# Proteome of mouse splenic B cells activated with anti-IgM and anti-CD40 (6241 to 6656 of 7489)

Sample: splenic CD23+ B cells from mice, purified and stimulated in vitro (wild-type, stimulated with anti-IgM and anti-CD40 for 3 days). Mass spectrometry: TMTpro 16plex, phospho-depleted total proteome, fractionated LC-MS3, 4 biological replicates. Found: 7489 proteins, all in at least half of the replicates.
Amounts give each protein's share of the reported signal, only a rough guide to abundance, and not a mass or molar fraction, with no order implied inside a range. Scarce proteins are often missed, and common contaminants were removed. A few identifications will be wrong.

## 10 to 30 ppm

| gene | protein |
| --- | --- |
| 5031439G07Rik | RIKEN cDNA 5031439G07 gene |
| A0A2S0DFH5 | Anti-HIV fusion peptide monocolonal anitbody light chain vFP5.01 |
| Abcb10 | ATP-binding cassette sub-family B member 10, mitochondrial |
| Abcb6 | ATP-binding cassette sub-family B member 6 |
| Abcb8 | Mitochondrial potassium channel ATP-binding subunit |
| Acbd5 | Acyl-CoA-binding domain-containing protein 5 |
| Actg1 | Actin, cytoplasmic 2 |
| Actr3b | Actin-related protein 3B |
| Aen | Apoptosis-enhancing nuclease |
| Aff4 | AF4/FMR2 family member 4 |
| Airim | AFG2-interacting ribosome maturation factor |
| Akr1b7 | Aldo-keto reductase family 1 member B7 |
| Alg11 | GDP-Man:Man(3)GlcNAc(2)-PP-Dol alpha-1,2-mannosyltransferase |
| Alg3 | Dol-P-Man:Man(5)GlcNAc(2)-PP-Dol alpha-1,3-mannosyltransferase |
| Alyref2 | Aly/REF export factor 2 |
| Amfr | Uncharacterized protein |
| Anapc16 | Anaphase-promoting complex subunit 16 |
| Ankrd50 | Ankyrin repeat domain 50 |
| Anks3 | Ankyrin repeat and SAM domain-containing protein 3 |
| Ap4s1 | AP-4 complex subunit sigma-1 |
| Apc | Adenomatosis polyposis coli |
| Apoe | Apoe protein |
| Apoo | MICOS complex subunit Mic26 |
| Atg13 | Autophagy-related protein 13 |
| Atp13a2 | Polyamine-transporting ATPase 13A2 |
| Atp2a1 | Sarcoplasmic/endoplasmic reticulum calcium ATPase 1 |
| Atp5f1e | ATP synthase F(1) complex subunit epsilon, mitochondrial |
| Atpif1 | ATP synthase F1 subunit epsilon |
| AW551984 | AW551984 protein |
| B3galnt2 | UDP-GalNAc:beta-1,3-N-acetylgalactosaminyltransferase 2 |
| Bak1 | Bcl-2 homologous antagonist/killer |
| Bet1 | BET1 homolog |
| Bhlhe41 | BHLH transcriptional factor Dec2 |
| Bicral | BRD4-interacting chromatin-remodeling complex-associated protein-like |
| Bin3 | BAR domain-containing protein |
| Bloc1s3 | Biogenesis of lysosome-related organelles complex 1 subunit 3 |
| Borcs7 | BLOC-1-related complex subunit 7 |
| Brms1l | Breast cancer metastasis-suppressor 1-like protein |
| C4a | Complement C4-A |
| Calhm2 | Uncharacterized protein |
| Camsap2 | Camsap1l1 protein |
| Casd1 | N-acetylneuraminate (7)9-O-acetyltransferase |
| Ccdc167 | Coiled-coil domain-containing protein 167 |
| Ccnb1 | Cyclin N-terminal domain-containing protein |
| Ccnd3 | Cyclin N-terminal domain-containing protein |
| Ccser2 | Serine-rich coiled-coil domain-containing protein 2 |
| Cct6b | T-complex protein 1 subunit zeta-2 |
| Cd5l | CD5 antigen-like |
| Cdc37l1 | Hsp90 co-chaperone Cdc37-like 1 |
| Cdpf1 | Cysteine-rich DPF motif domain-containing protein 1 |
| Cdt1 | DNA replication factor Cdt1 |
| Cenpi | Uncharacterized protein |
| Cenpn | Centromere protein N |
| Cenpp | Centromere protein P |
| Cep20 | Centrosomal protein 20 |
| Cep72 | Centrosomal protein of 72 kDa |
| Cep78 | Centrosomal protein of 78 kDa |
| Ces2c | Acylcarnitine hydrolase |
| Chchd4 | Mitochondrial intermembrane space import and assembly protein 40 |
| Chfr | E3 ubiquitin-protein ligase CHFR |
| Cnnm4 | Metal transporter CNNM4 |
| Cnot7 | CCR4-NOT transcription complex subunit 7 |
| Cpn1 | Carboxypeptidase N catalytic chain |
| Crem | cAMP-responsive element modulator |
| Crtc1 | CREB-regulated transcription coactivator 1 |
| Ctdsp1 | Carboxy-terminal domain RNA polymerase II polypeptide A small phosphatase 1 |
| Ctsl | Uncharacterized protein |
| Cul7 | Cullin 7 |
| Cxcr5 | C-X-C chemokine receptor type 5 |
| Ddit4 | DNA damage-inducible transcript 4 protein |
| Ddx3y | ATP-dependent RNA helicase DDX3Y |
| Ddx60 | DExD/H box helicase 60 |
| Dffb | DNAation factor, beta subunit |
| Dhcr24 | Delta(24)-sterol reductase |
| Dhdds | Alkyl transferase |
| Dhrs11 | Dehydrogenase/reductase SDR family member 11 |
| Dlg3 | Disks large homolog 3 |
| Dmd | Dystrophin Dp71d(Delta71,73-74) |
| Dnajb2 | DnaJ homolog subfamily B member 2 |
| Dnajc24 | DnaJ homolog subfamily C member 24 |
| Dock7 | Dedicator of cytokinesis protein 7 |
| Dym | Dymeclin |
| E2f3 | E2F_TDP domain-containing protein |
| E2f8 | Transcription factor E2F8 |
| Eaf1 | ELL-associated factor 1 |
| Ebag9 | Receptor-binding cancer antigen expressed on SiSo cells |
| Ece1 | Endothelin-converting enzyme 1 |
| Edem2 | ER degradation-enhancing alpha-mannosidase-like protein 2 |
| Eif4e3 | Eukaryotic translation initiation factor 4E type 3 |
| Eif4ebp1 | Eukaryotic translation initiation factor 4E-binding protein 1 |
| Endod1 | Endonuclease domain-containing 1 protein |
| Entpd1 | Uncharacterized protein |
| Eps8l1 | Epidermal growth factor receptor kinase substrate 8-like protein 1 |
| Ermn | Ermin |
| Fahd1 | Oxaloacetate tautomerase FAHD1, mitochondrial |
| Fahd2a | Oxaloacetate tautomerase Fahd2a, mitochondrial |
| Fam162a | Protein FAM162A |
| Fam177a1 | Protein FAM177A1 |
| Fam234a | Protein FAM234A |
| Fam32a | Protein FAM32A |
| Fam53b | Protein FAM53B |
| Fam83d | Protein FAM83D |
| Fancg | Fanconi anemia group G protein homolog |
| Fbxo45 | F-box/SPRY domain-containing protein 1 |
| Fem1aa | Protein fem-1 homolog A-A |
| Fkbpl | FK506-binding protein-like |
| Fut11 | GDP-fucose protein O-fucosyltransferase 4 |
| gag | Gag protein |
| Gas7 | Growth arrest-specific protein 7 |
| Gatc | Glutamyl-tRNA(Gln) amidotransferase subunit C, mitochondrial |
| Gatd1 | Glutamine amidotransferase-like class 1 domain-containing protein 1 |
| Gatm | Glycine amidinotransferase, mitochondrial |
| Gca | Grancalcin |
| Gemin2 | Gem-associated protein 2 |
| Get4 | Golgi to ER traffic protein 4 homolog |
| Gfer | Sulfhydryl oxidase |
| Glipr2 | Golgi-associated plant pathogenesis-related protein 1 |
| Gm11127 | MHC classIb T15 |
| Gm6710 | Predicted gene 14391 |
| Golga7 | Golgin subfamily A member 7 |
| Golt1b | Vesicle transport protein GOT1B |
| Gorasp1 | Golgi reassembly-stacking protein 1 |
| Gpam | Glycerol-3-phosphate acyltransferase 1, mitochondrial |
| Gpank1 | G patch domain and ankyrin repeat-containing protein 1 |
| Gprasp1 | G-protein coupled receptor-associated sorting protein 1 |
| Gramd1a | Protein Aster-A |
| Gramd1b | Protein Aster-B |
| Gstm5 | Glutathione S-transferase Mu 5 |
| Gtdc1 | Glycosyltransferase-like domain-containing protein 1 |
| Gypc | Glycophorin-C |
| H2-Q4 | Histocompatibility 2, Q region locus 4 |
| H2-T10 | Histocompatibility 2, T region locus 10 |
| H2ac21 | Histone H2A type 2-B |
| H60a | Histocompatibility antigen 60a |
| Hdac10 | Polyamine deacetylase HDAC10 |
| Hdac4 | Histone deacetylase 4 |
| Hdhd3 | Haloacid dehalogenase-like hydrolase domain-containing protein 3 |
| Helq | Helicase POLQ-like |
| Herpud1 | Ubiquitin-like domain-containing protein |
| Hexim2 | Protein HEXIM2 |
| Hint3 | Adenosine 5'-monophosphoramidase HINT3 |
| Hivep2 | Transcription factor HIVEP2 |
| Hmgn1 | Uncharacterized protein |
| Hmgn3 | High mobility group nucleosome-binding domain-containing protein 3 |
| Hmox1 | Heme oxygenase (biliverdin-producing) |
| Hnf1b | Hepatocyte nuclear factor 1-beta |
| Hook2 | Calponin-homology (CH) domain-containing protein |
| Hpdl | 4-hydroxyphenylpyruvate dioxygenase-like protein |
| Hps1 | Hermansky-Pudlak syndrome 1 protein homolog |
| Hs1bp3 | HCLS1-binding protein 3 |
| Hyls1 | Centriolar and ciliogenesis-associated protein HYLS1 |
| Hypk | Huntingtin-interacting protein K |
| Ifit3b | Interferon-induced protein with tetratricopeptide repeats 3B |
| Ifitm2 | Interferon-induced transmembrane protein 2 |
| Ifnar2 | Interferon alpha/beta receptor 2 |
| Il10rb | Interleukin 10 receptor 2 |
| Il2ra | Interleukin-2 receptor subunit alpha |
| Ilrun | Protein ILRUN |
| Impact | Protein IMPACT |
| Isca1 | Iron-sulfur cluster assembly 1 homolog, mitochondrial |
| Junb | Transcription factor jun-B |
| Kat2b | Histone acetyltransferase |
| Kcnq5 | Potassium voltage-gated channel subfamily KQT member 5 |
| Kctd1 | BTB/POZ domain-containing protein KCTD1 |
| Kctd20 | Kctd20 protein |
| Kifap3 | Kinesin-associated protein 3 |
| Klhdc3 | Kelch domain-containing protein 3 |
| Klhl24 | Kelch-like protein 24 |
| Kmt5a | [Histone H4]-lysine(20) N-methyltransferase |
| Krcc1 | Uncharacterized protein |
| L3mbtl2 | Lethal(3)malignant brain tumor-like protein 2 |
| Lat2 | Linker for activation of T-cells family member 2 |
| Leng1 | Leukocyte receptor cluster member 1 homolog |
| Lrrc45 | Leucine-rich repeat-containing protein 45 |
| Lyrm9 | LYR motif-containing protein 9 |
| Map2k5 | Dual specificity mitogen-activated protein kinase kinase 5 |
| Map7 | Ensconsin |
| Mapk7 | Mitogen-activated protein kinase 7 |
| Mapk8ip3 | C-Jun-amino-terminal kinase-interacting protein 3 |
| Mapkap1 | Target of rapamycin complex 2 subunit MAPKAP1 |
| Mcoln2 | PKD_channel domain-containing protein |
| Mcrip2 | MAPK regulated corepressor interacting protein 2 |
| Mdm1 | Nuclear protein MDM1 |
| Med13l | Mediator of RNA polymerase II transcription subunit 13 |
| Med22 | Mediator complex subunit 22 |
| Med31 | Mediator of RNA polymerase II transcription subunit 31 |
| MHC | Integral membrane protein |
| mKIAA1097 | Ubiquitin carboxyl-terminal hydrolase |
| Mknk1 | MAP kinase-interacting serine/threonine-protein kinase 1 |
| Mlh3 | MutL homolog 3 |
| Mmaa | Methylmalonic aciduria type A homolog, mitochondrial |
| Mrm1 | rRNA methyltransferase 1, mitochondrial |
| Mrm2 | rRNA methyltransferase 2, mitochondrial |
| Mrpl42 | Large ribosomal subunit protein mL42 |
| Mrps33 | Small ribosomal subunit protein mS33 |
| Mtfr2 | Uncharacterized protein |
| Mthfr | Methylenetetrahydrofolate reductase |
| Myh10 | Myosin-10 |
| Naa20 | N-alpha-acetyltransferase 20 |
| Ndst1 | Bifunctional heparan sulfate N-deacetylase/N-sulfotransferase 1 |
| Ndufaf8 | NADH dehydrogenase [ubiquinone] 1 alpha subcomplex assembly factor 8 |
| Nemp2 | Uncharacterized protein |
| Neu1 | Exo-alpha-sialidase |
| Neurl2 | Neuralized-like protein 2 |
| Nfkbil1 | NF-kappa-B inhibitor-like protein 1 |
| Nme6 | Nucleoside diphosphate kinase 6 |
| Nop53 | Ribosome biogenesis protein NOP53 |
| Nphp3 | Nephrocystin-3 |
| Nrm | Nurim |
| Nudt1 | Oxidized purine nucleoside triphosphate hydrolase |
| Nxpe3 | Family with sequence similarity 55, member C |
| Ogfod2 | 2-oxoglutarate and iron-dependent oxygenase domain-containing protein 2 |
| Osbpl5 | Oxysterol-binding protein-related protein 5 |
| Oscp1 | Organic solute carrier 1 |
| P01662 | Ig kappa chain V-III region ABPC 22/PC 9245 |
| P01671 | Ig kappa chain V-III region PC 7175 |
| Pacc1 | Proton-activated chloride channel |
| Pacrgl | PACRG-like protein |
| Pacs2 | Phosphofurin acidic cluster sorting protein 2 |
| Pakap | Paralemmin A kinase anchor protein |
| Pam16 | Mitochondrial import inner membrane translocase subunit TIM16 |
| Pank1 | Pantothenate kinase 1 |
| Pdcd7 | Programmed cell death protein 7 |
| Pea15 | Astrocytic phosphoprotein PEA-15 |
| Pex16 | Peroxisomal membrane protein PEX16 |
| Pfkfb2 | 6-phosphofructo-2-kinase |
| Pgpep1 | Pyroglutamyl-peptidase 1 |
| Phf11b | PHD finger protein 11B |
| Pigb | GPI alpha-1,2-mannosyltransferase 3 |
| Pkmyt1 | Membrane-associated tyrosine- and threonine-specific cdc2-inhibitory kinase |
| Plcd3 | 1-phosphatidylinositol 4,5-bisphosphate phosphodiesterase delta-3 |
| Plp2 | Proteolipid protein 2 |
| Plpp6 | Polyisoprenoid diphosphate/phosphate phosphohydrolase PLPP6 |
| Pmm1 | Phosphomannomutase 1 |
| Pnkd | Probable hydrolase PNKD |
| Pnrc2 | Proline-rich nuclear receptor coactivator 2 |
| Pole3 | DNA polymerase epsilon subunit 3 |
| Polr2f | DNA-directed RNA polymerase II subunit F |
| Polr3g | DNA-directed RNA polymerase III subunit RPC7 |
| Polr3h | DNA-directed RNA polymerase III subunit RPC8 |
| Polr3k | DNA-directed RNA polymerase III subunit RPC10 |
| Pop5 | Ribonuclease P/MRP protein subunit POP5 |
| Pphln1 | Periphilin-1 |
| Ppm1e | Protein phosphatase 1E (PP2C domain containing) |
| Ppm1l | Protein phosphatase 1L |
| Ppp1r13b | Apoptosis-stimulating of p53 protein 1 |
| Ppp1r2 | Protein phosphatase inhibitor 2 |
| Prkx | Uncharacterized protein |
| Prr11 | Proline-rich protein 11 |
| Pter | N-acetyltaurine hydrolase |
| Ptk2 | Non-specific protein-tyrosine kinase |
| Ptp4a1 | Protein tyrosine phosphatase type IVA 1 |
| Pvr | Poliovirus receptor |
| Pycr1 | Pyrroline-5-carboxylate reductase 1, mitochondrial |
| Pygo2 | Pygopus 2 |
| Q9D9H8 | Mitochondrial protein C2orf69 homolog |
| Qpctl | Glutaminyl-peptide cyclotransferase-like protein |
| Rab20 | RAB20, member RAS oncogene family |
| Rab23 | Ras-related protein Rab-23 |
| Rab2b | Ras-related protein Rab-2B |
| Rab33b | Uncharacterized protein |
| Rabif | Guanine nucleotide exchange factor MSS4 |
| Rad5113 | DNA repair protein RAD51 homolog 4 |
| Ralgapa2 | Ral GTPase-activating protein subunit alpha-2 |
| Ranbp6 | Ran-binding protein 6 |
| Rbbp8 | DNA endonuclease RBBP8 |
| Rbm48 | RNA-binding protein 48 |
| Rccd1 | RCC1 domain-containing protein 1 |
| Rdh14 | Retinol dehydrogenase 14 |
| Recql4 | DNA helicase |
| Rfwd3 | E3 ubiquitin-protein ligase RFWD3 |
| Rgp1 | RAB6A-GEF complex partner protein 2 |
| Rhob | Rho-related GTP-binding protein RhoB |
| Rnaseh1 | Ribonuclease H1 |
| Rnf121 | E3 ubiquitin ligase Rnf121 |
| Rnf13 | RING-type domain-containing protein |
| Rnf181 | E3 ubiquitin-protein ligase RNF181 |
| Rnf41 | E3 ubiquitin-protein ligase NRDP1 |
| Rogdi | Protein rogdi homolog |
| Rpl29 | Large ribosomal subunit protein eL29 |
| Rpl37 | Large ribosomal subunit protein eL37 |
| Rpp14 | Ribonuclease P protein subunit p14 |
| Rps6kc1 | Ribosomal protein S6 kinase delta-1 |
| Rpusd1 | RNA pseudouridylate synthase domain-containing protein 1 |
| Rsad1 | Radical S-adenosyl methionine domain-containing protein 1, mitochondrial |
| Rsrp1 | Arginine/serine-rich protein 1 |
| Sap30 | Histone deacetylase complex subunit SAP30 |
| Sash1 | MKIAA0790 protein |
| Sav1 | Protein salvador homolog 1 |
| Sbf2 | Myotubularin-related protein 13 |
| Sccpdh | Saccharopine dehydrogenase-like oxidoreductase |
| Sdhaf1 | Succinate dehydrogenase assembly factor 1, mitochondrial |
| Sec24d | Sec24-related gene family, member D (S. cerevisiae) |
| Selenoi | Ethanolaminephosphotransferase 1 |
| Setd5 | Histone-lysine N-methyltransferase SETD5 |
| Sgo1 | Shugoshin 1 |
| Sgo2a | Shugoshin 2A |
| Skil | c-SKI_SMAD_bind domain-containing protein |
| Slc12a7 | Solute carrier family 12, member 7 |
| Slc15a3 | Solute carrier family 15 member 3 |
| Slc17a5 | Sialin |
| Slc30a1 | Proton-coupled zinc antiporter SLC30A1 |
| Slc30a5 | Zinc transporter 5 |
| Slc31a1 | Copper transporter |
| Slc37a4 | Solute carrier family 37 (glucose-6-phosphate transporter), member 4 |
| Slc43a3 | Equilibrative nucleobase transporter 1 |
| Slc8b1 | Mitochondrial sodium/calcium exchanger protein |
| Slfn5 | Schlafen family member 5 |
| Smpd2 | Sphingomyelin phosphodiesterase 2 |
| Snn | Stannin |
| Spata2 | Spermatogenesis-associated protein 2 |
| Spib | Transcription factor Spi-B |
| Spindoc | Spindlin interactor and repressor of chromatin-binding protein |
| Spns1 | Protein spinster homolog 1 |
| Spryd3 | SPRY domain-containing 3 |
| Ssh3 | Protein phosphatase Slingshot homolog 3 |
| St3gal6 | Type 2 lactosamine alpha-2,3-sialyltransferase |
| St8sia4 | Uncharacterized protein |
| Stard7 | START domain containing 7 |
| Stau2 | Double-stranded RNA-binding protein Staufen homolog 2 |
| Sts | Steryl-sulfatase |
| Styx | Serine/threonine/tyrosine-interacting protein |
| Sumo1 | Small ubiquitin-related modifier 1 |
| Surf2 | Surfeit gene 2 |
| Tab3 | TGF-beta-activated kinase 1 and MAP3K7-binding protein 3 |
| Tacc2 | Transforming acidic coiled-coil-containing protein 2 |
| Taf1b | TATA box-binding protein-associated factor RNA polymerase I subunit B |
| Taf3 | TAF3 RNA polymerase II, TATA box binding protein (TBP)-associated factor |
| Tatdn3 | Putative deoxyribonuclease TATDN3 |
| Tax1bp3 | Tax1-binding protein 3 |
| Tbc1d22a | TBC1 domain family member 22A |
| Tbc1d4 | TBC1 domain family member 4 |
| Tbpl1 | TATA box-binding protein-like 1 |
| Tbrg1 | Transforming growth factor beta regulator 1 |
| Ten1 | CST complex subunit TEN1 |
| Tex264 | Testis-expressed protein 264 homolog |
| Tfdp2 | Tfdp2 protein |
| Tgif1 | Homeobox domain-containing protein |
| Thap1 | THAP domain-containing protein 1 |
| Timm22 | Mitochondrial import inner membrane translocase subunit Tim22 |
| Timm8b | Mitochondrial import inner membrane translocase subunit Tim8 B |
| Timmdc1 | Complex I assembly factor TIMMDC1, mitochondrial |
| Tm9sf1 | Transmembrane 9 superfamily member |
| Tmc8 | Transmembrane channel-like protein |
| Tmcc1 | Transmembrane and coiled-coil domains protein 1 |
| Tmem131 | Transmembrane protein 131 |
| Tmem167a | Protein kish-A |
| Tmem192 | Transmembrane protein 192 |
| Tmem260 | Protein O-mannosyl-transferase TMEM260 |
| Tmem94 | Transmembrane protein 94 |
| Tmem9b | Transmembrane protein 9B |
| Tmx2 | Thioredoxin-related transmembrane protein 2 |
| Tnfrsf18 | Tumor necrosis factor receptor superfamily member 18 |
| Tnik | Traf2 and NCK-interacting protein kinase |
| Tnrc6c | Trinucleotide repeat-containing gene 6C protein |
| Topors | E3 ubiquitin-protein ligase Topors |
| Tor1aip2 | Torsin-1A-interacting protein 2 |
| Tp53 | Cellular tumor antigen p53 |
| Tpcn1 | Uncharacterized protein |
| Tprn | Taperin |
| Trappc1 | Trafficking protein particle complex subunit |
| Trappc2 | Trafficking protein particle complex subunit 2 |
| Trdmt1 | tRNA aspartic acid methyltransferase 1 |
| Trim41 | E3 ubiquitin-protein ligase TRIM41 |
| Trp53inp1 | Transformation related protein 53 inducible nuclear protein 1 |
| Trp53rka | Non-specific serine/threonine protein kinase |
| Trpc4ap | Uncharacterized protein |
| Tspan14 | Tetraspanin-14 |
| Tspan6 | Tetraspanin |
| Ttc13 | Tetratricopeptide repeat domain 13 |
| Ttc3 | RING-type E3 ubiquitin transferase |
| Ttc9c | Tetratricopeptide repeat protein 9C |
| Tulp3 | Tubby-related protein 3 |
| Twsg1 | Twisted gastrulation protein homolog 1 |
| Ube2b | Ubiquitin-conjugating enzyme E2 B |
| Ube2f | NEDD8-conjugating enzyme UBE2F |
| Ube2t | Ubiquitin-conjugating enzyme E2 T |
| Ubiad1 | UbiA prenyltransferase domain-containing protein 1 |
| Ulk1 | Serine/threonine-protein kinase |
| Upf3a | UPF3 regulator of nonsense transcripts homolog A (Yeast) |
| Uqcc2 | Mitochondrial nucleoid factor 1 |
| Uqcr10 | Uncharacterized protein |
| Urgcp | MKIAA1507 protein |
| Usp40 | Ubiquitin carboxyl-terminal hydrolase 40 |
| Usp6nl | USP6 N-terminal-like protein |
| Vezt | Vezatin |
| Vma21 | Vacuolar ATPase assembly integral membrane protein Vma21 |
| Vps54 | Vacuolar protein sorting-associated protein 54 |
| Wrap53 | Telomerase Cajal body protein 1 |
| X5J4C4 | IgM heavy chain VDJ region |
| X5J4F7 | IgM heavy chain VDJ region |
| X5J4Q6 | IgM heavy chain VDJ region |
| Xndc1 | Xndc1-transient receptor potential cation channel, subfamily C, member 2 readthrough |
| Ydjc | Carbohydrate deacetylase |
| Yif1b | Protein YIF1B |
| Yipf1 | Protein YIPF |
| Yrdc | Threonylcarbamoyl-AMP synthase |
| Zap70 | Tyrosine-protein kinase ZAP-70 |
| Zbed5 | Zinc finger, BED type-containing 5 |
| Zbtb17 | Zinc finger and BTB domain containing 17 |
| Zbtb3 | Zinc finger and BTB domain-containing protein 3 |
| Zbtb9 | Zinc finger and BTB domain-containing protein 9 |
| Zc3h8 | Zinc finger CCCH domain-containing protein 8 |
| Zfand1 | AN1-type zinc finger protein 1 |
| Zfp180 | Zinc finger protein 180 |
| Zfp236 | Zinc finger protein 236 |
| Zfp472 | Zinc finger protein 472 |
| Zfp746 | Zinc finger protein 746 |
| Zfp825 | Zinc finger protein 825 |
| Zfp827 | Zinc finger protein 827 |
| Zfp97 | DNA-binding protein |
| Zgrf1 | 5'-3' DNA helicase ZGRF1 |
| Zkscan1 | Zinc finger protein with KRAB and SCAN domains 1 |
| Znf48 | Zinc finger protein 48 |
| Znhit2 | Zinc finger, HIT domain containing 2 |
| Zzz3 | ZZ-type zinc finger-containing protein 3 |